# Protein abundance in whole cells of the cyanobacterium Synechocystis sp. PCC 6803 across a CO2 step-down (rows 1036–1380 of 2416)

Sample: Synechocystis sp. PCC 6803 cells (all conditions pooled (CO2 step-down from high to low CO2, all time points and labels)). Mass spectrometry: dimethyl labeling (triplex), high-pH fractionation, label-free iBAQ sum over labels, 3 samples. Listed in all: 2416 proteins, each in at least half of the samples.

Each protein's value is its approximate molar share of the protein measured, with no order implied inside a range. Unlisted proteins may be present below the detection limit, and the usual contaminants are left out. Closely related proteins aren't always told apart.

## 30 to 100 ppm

| Gene or accession | Protein |
| --- | --- |
| anmK | Anhydro-N-acetylmuramic acid kinase |
| aroC | Chorismate synthase |
| aroK | Shikimate kinase |
| aroQ | 3-dehydroquinate dehydratase |
| asnS | Asparagine--tRNA ligase |
| bioD | ATP-dependent dethiobiotin synthetase BioD |
| bipA | Large ribosomal subunit assembly factor BipA |
| chlD | Magnesium-chelatase subunit ChlD |
| clpB1 | Chaperone protein ClpB 1 |
| clpS | ATP-dependent Clp protease adapter protein ClpS |
| cpcF | Phycocyanin alpha phycocyanobilin lyase CpcF |
| crhR | RNA helicase CrhR |
| csd | Probable cysteine desulfurase |
| ctaC | Cytochrome c oxidase subunit 2 |
| ctpA | Carboxyl-terminal-processing protease |
| cugP | UTP--glucose-1-phosphate uridylyltransferase |
| cysH | Phosphoadenosine 5'-phosphosulfate reductase |
| cysS | Cysteine--tRNA ligase |
| ddl | D-alanine--D-alanine ligase |
| der | GTPase Der |
| desC | sn-1 stearoyl-lipid 9-desaturase |
| ftsH1 | ATP-dependent zinc metalloprotease FtsH 1 |
| ggpS | Glucosylglycerol-phosphate synthase |
| gtr | Glucose transport protein |
| gyrB | DNA gyrase subunit B |
| hhoB | Putative serine protease HhoB |
| hisI | Histidine biosynthesis bifunctional protein HisIE |
| ileS | Isoleucine--tRNA ligase |
| ispE | 4-diphosphocytidyl-2-C-methyl-D-erythritol kinase |
| kaiB3 | Circadian clock protein KaiB3 |
| kaiC1 | Circadian clock oscillator protein KaiC 1 |
| lepA | Elongation factor 4 |
| lepB2 | Probable signal peptidase I-2 |
| lpxD | UDP-3-O-acylglucosamine N-acyltransferase |
| lysS | Lysine--tRNA ligase |
| menG | 2-phytyl-1,4-naphtoquinone methyltransferase |
| metG | Methionine--tRNA ligase |
| metH | Methionine synthase |
| msrA2 | Peptide methionine sulfoxide reductase MsrA 2 |
| murA | UDP-N-acetylglucosamine 1-carboxyvinyltransferase |
| murQ | N-acetylmuramic acid 6-phosphate etherase |
| nadC | Probable nicotinate-nucleotide pyrophosphorylase [carboxylating] |
| nadK1 | NAD kinase 1 |
| nadK2 | NAD kinase 2 |
| panB | 3-methyl-2-oxobutanoate hydroxymethyltransferase |
| pcyA | Phycocyanobilin:ferredoxin oxidoreductase |
| pds | Phytoene dehydrogenase |
| phaE | Poly(3-hydroxyalkanoate) polymerase subunit PhaE |
| plsX | Phosphate acyltransferase |
| ppk | Polyphosphate kinase |
| prmA | Ribosomal protein L11 methyltransferase |
| proA2 | Gamma-glutamyl phosphate reductase 2 |
| pyrD | Dihydroorotate dehydrogenase (quinone) |
| raf1 | RuBisCO accumulation factor 1 |
| rpaA | DNA-binding dual master transcriptional regulator RpaA |
| secY | Protein translocase subunit SecY |
| sll0007 | Sll0007 protein |
| sll0016 | probable membrane-bound lytic transglycosylase A |
| sll0033 | carotene isomerase |
| sll0036 | Uncharacterized protein sll0036 |
| sll0040 | positive phototaxis protein, homologous to chemotaxis protein CheW |
| sll0044 | unknown protein |
| sll0066 | unknown protein |
| sll0086 | Putative arsenical pump-driving ATPase |
| sll0148 | Sll0148 protein |
| sll0169 | cell division protein Ftn2 homolog |
| sll0195 | probable ATP-dependent protease |
| sll0268 | Sll0268 protein |
| sll0318 | Sll0318 protein |
| sll0350 | Sll0350 protein |
| sll0404 | glycolate oxidase subunit GlcD |
| sll0410 | Putative esterase sll0410 |
| sll0414 | Sll0414 protein |
| sll0415 | Uncharacterized ABC transporter ATP-binding protein sll0415 |
| sll0418 | 2-methyl-6-phytyl-1,4-hydroquinone methyltransferase |
| sll0445 | unknown protein |
| sll0446 | unknown protein |
| sll0450 | cytochrome b subunit of nitric oxide reductase |
| sll0456 | Sll0456 protein |
| sll0471 | Sll0471 protein |
| sll0487 | Sll0487 protein |
| sll0489 | ATP-binding protein of ABC transporter |
| sll0497 | Sll0497 protein |
| sll0524 | Sll0524 protein |
| sll0540 | phosphate-binding protein PstS homolog |
| sll0565 | Sll0565 protein |
| sll0595 | unknown protein |
| sll0625 | unknown protein |
| sll0630 | unknown protein |
| sll0647 | unknown protein |
| sll0702 | unknown protein |
| sll0752 | Sll0752 protein |
| sll0759 | ABC transporter ATP-binding protein |
| sll0760 | hypothetical protein YCF38 |
| sll0815 | unknown protein |
| sll0816 | Uncharacterized oxidoreductase sll0816 |
| sll0829 | Uncharacterized methyltransferase sll0829 |
| sll0860 | Sll0860 protein |
| sll0871 | Sll0871 protein |
| sll0873 | Carboxyaminopropylagmatine decarboxylase |
| sll0888 | Sll0888 protein |
| sll0895 | CysQ protein homolog |
| sll0911 | unknown protein |
| sll0913 | Sll0913 protein |
| sll0921 | two-component response regulator NarL subfamily |
| sll0936 | Uncharacterized protein sll0936 |
| sll0981 | unknown protein |
| sll1009 | unknown protein |
| sll1023 | succinyl-CoA synthetase beta chain |
| sll1036 | Sll1036 protein |
| sll1039 | Sll1039 protein |
| sll1045 | mutator MutT protein |
| sll1062 | unknown protein |
| sll1071 | Sll1071 protein |
| sll1127 | 1,4-dihydroxy-2-naphthoate synthase |
| sll1142 | Sll1142 protein |
| sll1150 | Sll1150 protein |
| sll1178 | Uncharacterized protein sll1178 |
| sll1193 | Sll1193 protein |
| sll1217 | unknown protein |
| sll1226 | hydrogenase subunit of the bidirectional hydrogenase |
| sll1242 | Uncharacterized methyltransferase sll1242 |
| sll1252 | Sll1252 protein |
| sll1268 | unknown protein |
| sll1286 | transcriptional regulator |
| sll1290 | Uncharacterized ribonuclease sll1290 |
| sll1291 | two-component response regulator PatA subfamily |
| sll1304 | Probable ketose 3-epimerase |
| sll1315 | unknown protein |
| sll1333 | unknown protein |
| sll1343 | aminopeptidase |
| sll1355 | Sll1355 protein |
| sll1370 | mannose-1-phosphate guanylyltransferase |
| sll1371 | cAMP receptor protein, essential for motility |
| sll1455 | Sll1455 protein |
| sll1461 | Sll1461 protein |
| sll1473 | a part of phytochrome-like sensor histidine kinase gene (disrupted by insertion of IS) |
| sll1481 | ABC-transporter membrane fusion protein |
| sll1484 | type 2 NADH dehydrogenase |
| sll1507 | salt-induced periplasmic protein |
| sll1528 | unknown protein |
| sll1542 | Sll1542 protein |
| sll1550 | probable porin |
| sll1557 | succinyl-CoA synthetase alpha chain |
| sll1571 | Sll1571 protein |
| sll1573 | Sll1573 protein |
| sll1574 | a part of spkA: serine/threonine protein kinase, regulates cellular motility ( disrupted by frameshift mutation) |
| sll1613 | Uncharacterized protein sll1613 |
| sll1625 | succinate dehydrogenase iron- sulphur protein subunit |
| sll1636 | ferripyochelin binding protein |
| sll1641 | glutamate decarboxylase |
| sll1647 | probable phosphinothricin N-acetyltransferase |
| sll1660 | Sll1660 protein |
| sll1682 | alanine dehydrogenase |
| sll1692 | Sll1692 protein |
| sll1693 | Sll1693 protein |
| sll1697 | Thylakoid-associated protein sll1697 |
| sll1737 | Tic20 family protein |
| sll1739 | unknown protein |
| sll1751 | Sll1751 protein |
| sll1770 | Uncharacterized protein sll1770 |
| sll1773 | Putative quercetin 2,3-dioxygenase sll1773 |
| sll1880 | UPF0047 protein sll1880 |
| sll1897 | Sll1897 protein |
| sll1925 | Sll1925 protein |
| sll1951 | S-layer protein |
| sll1957 | transcriptional regulator |
| sll2002 | Sll2002 protein |
| sll5059 | two-component response regulator |
| sll5075 | Sll5075 protein |
| sll7034 | Sll7034 protein |
| sll7043 | unknown protein |
| sll7064 | unknown protein |
| sll7087 | unknown protein |
| slr0031 | Slr0031 protein |
| slr0064 | Putative RNA methyltransferase slr0064 |
| slr0074 | Iron-sulfur cluster assembly SufBD family protein slr0074 |
| slr0089 | gamma-tocopherol methyltransferase |
| slr0106 | unknown protein |
| slr0114 | putative PP2C-type protein phosphatase |
| slr0191 | amidase enhancer, periplasmic protein |
| slr0192 | Slr0192 protein |
| slr0209 | unknown protein |
| slr0217 | Slr0217 protein |
| slr0257 | periplasmic carboxyl-terminal protease |
| slr0328 | Putative low molecular weight protein-tyrosine-phosphatase slr0328 |
| slr0380 | Slr0380 protein |
| slr0384 | sulfoquinovosyldiacylglycerol biosynthesis protein SqdX |
| slr0397 | Slr0397 protein |
| slr0427 | CinA-like protein |
| slr0440 | Slr0440 protein |
| slr0467 | conserved component of ABC transporter for natural amino acids |
| slr0502 | cobalamin synthesis protein cobW homolog |
| slr0503 | Ycf66-like protein |
| slr0518 | similar to alpha-L-arabinofuranosidase B |
| slr0535 | protease |
| slr0556 | Pyridoxal phosphate homeostasis protein |
| slr0569 | unknown protein |
| slr0582 | unknown protein |
| slr0591 | ribonucleoside-diphosphate reductase beta chain |
| slr0619 | Slr0619 protein |
| slr0630 | Slr0630 protein |
| slr0634 | unknown protein |
| slr0637 | Slr0637 protein |
| slr0657 | aspartate kinase |
| slr0680 | Slr0680 protein |
| slr0686 | Slr0686 protein |
| slr0699 | unknown protein |
| slr0723 | Slr0723 protein |
| slr0730 | Slr0730 protein |
| slr0739 | geranylgeranyl pyrophosphate synthase |
| slr0806 | Slr0806 protein |
| slr0815 | Slr0815 protein |
| slr0816 | Slr0816 protein |
| slr0825 | probable peptidase |
| slr0863 | Metalloprotease slr0863 |
| slr0865 | Slr0865 protein |
| slr0871 | unknown protein |
| slr0878 | Slr0878 protein |
| slr0903 | Uncharacterized protein slr0903 |
| slr0907 | unknown protein |
| slr0918 | Methionine aminopeptidase A |
| slr0938 | probable UDP-N-acetylmuramyl tripeptide synthetase |
| slr0948 | Slr0948 protein |
| slr0955 | Uncharacterized tRNA/rRNA methyltransferase slr0955 |
| slr0967 | Slr0967 protein |
| slr0985 | dTDP-4-dehydrorhamnose 3,5-epimerase |
| slr0989 | Probable transcriptional regulatory protein slr0989 |
| slr0993 | putative peptidase |
| slr1024 | fibrillin |
| slr1039 | Slr1039 protein |
| slr1041 | two-component response regulator PatA subfamily |
| slr1053 | unknown protein |
| slr1055 | magnesium protoporphyrin IX chelatase subunit H |
| slr1064 | probable glycosyltransferase |
| slr1071 | unknown protein |
| slr1076 | probable glycosyltransferase |
| slr1100 | Slr1100 protein |
| slr1102 | Slr1102 protein |
| slr1104 | Slr1104 protein |
| slr1109 | similar to ankyrin |
| slr1201 | urea transport system permease protein |
| slr1203 | Slr1203 protein |
| slr1207 | Slr1207 protein |
| slr1219 | urease accessory protein E |
| slr1224 | ATP-binding protein of sugar ABC transporter |
| slr1261 | Uncharacterized protein slr1261 |
| slr1299 | UDP-glucose dehydrogenase |
| slr1336 | Ca(2+)/H(+) antiporter |
| slr1340 | unknown protein |
| slr1353 | Uncharacterized protein slr1353 |
| slr1368 | precorrin decarbocylase |
| slr1394 | Slr1394 protein |
| slr1419 | Uncharacterized SufE-like protein slr1419 |
| slr1425 | Slr1425 protein |
| slr1431 | Slr1431 protein |
| slr1435 | PmbA protein homolog |
| slr1448 | fructokinase |
| slr1468 | Tymocyte protein cThy28kD |
| slr1507 | Slr1507 protein |
| slr1534 | Putative carboxypeptidase slr1534 |
| slr1535 | Slr1535 protein |
| slr1537 | unknown protein |
| slr1556 | 2-hydroxyacid dehydrogenase homolog |
| slr1571 | unknown protein |
| slr1573 | Purine nucleoside phosphorylase slr1573 |
| slr1577 | Slr1577 protein |
| slr1579 | Slr1579 protein |
| slr1588 | two-component transcription regulator |
| slr1609 | long-chain-fatty-acid CoA ligase |
| slr1610 | putative C-3 methyl transferase |
| slr1613 | Slr1613 protein |
| slr1616 | unknown protein |
| slr1648 | Slr1648 protein |
| slr1693 | two-component response regulator PatA subfamily |
| slr1740 | oligopeptide binding protein of ABC transporter |
| slr1752 | Slr1752 protein |
| slr1753 | Slr1753 protein |
| slr1773 | unknown protein |
| slr1784 | biliverdin reductase |
| slr1811 | Slr1811 protein |
| slr1819 | Uncharacterized protein slr1819 |
| slr1837 | two-component system response regulator OmpR subfamily |
| slr1869 | unknown protein |
| slr1897 | periplasmic sugar-binding protein of ABC transporter |
| slr1911 | Slr1911 protein |
| slr1923 | Slr1923 protein |
| slr1924 | D-alanyl-D-alanine carboxypeptidase, periplasmic protein |
| slr1968 | unknown protein |
| slr2000 | Slr2000 protein |
| slr2016 | type 4 pilin-like protein, essential for motility |
| slr2053 | putative hydrolase |
| slr2059 | iron-sulfur cluster binding protein homolog |
| slr2072 | L-threonine deaminase |
| slr2074 | similar to mannose-1-phosphate guanylyltransferase |
| slr2105 | Slr2105 protein |
| slr2131 | RND multidrug efflux transporter |
| slr6056 | probable transcriptional regulator |
| slr7094 | Slr7094 protein |
| spkB | Serine/threonine-protein kinase B |
| spkC | Serine/threonine-protein kinase C |
| ssl0241 | hypothetical protein |
| ssl0385 | hypothetical protein |
| ssl0410 | unknown protein |
| ssl0438 | similar to 50S ribosomal protein L12 |
| ssl0564 | transcriptional regulator |
| ssl0788 | Ssl0788 protein |
| ssl1552 | unknown protein |
| ssl2733 | Ssl2733 protein |
| ssl3389 | hypothetical protein |
| ssl3829 | Ssl3829 protein |
| ssl5095 | Antitoxin |
| ssl6023 | unknown protein |
| ssr0657 | Ssr0657 protein |
| ssr1407 | Ssr1407 protein |
| ssr1527 | probable molybdopterin |
| ssr1853 | unknown protein |
| ssr1951 | Ssr1951 protein |
| ssr2317 | unknown protein |
| ssr2551 | Ssr2551 protein |
| ssr5009 | unknown protein |
| ssr6048 | unknown protein |
| suhB | Inositol-1-monophosphatase |
| thiE | Thiamine-phosphate synthase |
| thrB | Homoserine kinase |
| tmk | Thymidylate kinase |
| topA | DNA topoisomerase 1 |
| trpC | Indole-3-glycerol phosphate synthase |
| trpE | Anthranilate synthase component 1 |
| tsaE | tRNA threonylcarbamoyladenosine biosynthesis protein TsaE |
| tyrS | Tyrosine--tRNA ligase |
| uppS | Isoprenyl transferase |
| ureC | Urease subunit alpha |
| ureG | Urease accessory protein UreG |

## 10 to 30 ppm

| Gene name | Protein |
| --- | --- |
| ndhB | NAD(P)H-quinone oxidoreductase subunit 2 |
| sll0361 | Sll0361 protein |
| sll1486 | Sll1486 protein |
| sll1862 | unknown protein |
| sll1950 | unknown protein |
| slr0184 | unknown protein |
| slr0416 | unknown protein |
| slr0937 | unknown protein |
| slr1615 | perosamine synthetase |
| slr1660 | Slr1660 protein |
| slr5071 | unknown protein |